Title: Caenorhabditis elegans C09G9.1 – GtrA-like protein domain-containing protein

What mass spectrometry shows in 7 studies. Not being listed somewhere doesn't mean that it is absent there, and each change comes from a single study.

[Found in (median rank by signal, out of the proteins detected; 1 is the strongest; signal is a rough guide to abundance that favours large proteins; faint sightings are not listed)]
whole organism; #2300 of 4200 (2 studies, 1200 to 3400)
whole body; #2900 of 5100 (3 studies, 2900 to 3200)
whole animal; #3900 of 6000 (1 study)

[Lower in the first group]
UV-B (60 mJ/cm2, 6 h) vs mock treatment [whole L1 larvae of Caenorhabditis elegans (wild type N2)]: 1.9-fold (n=5)
UV-B (60 mJ/cm2, 6 h) vs mock treatment [whole L1 larvae of Caenorhabditis elegans lin-52(n771) mutants]: 3-fold (n=5)
day 5 vs day 1 of adulthood, wild type [whole adult C. elegans worms]: 1.7-fold (n=4)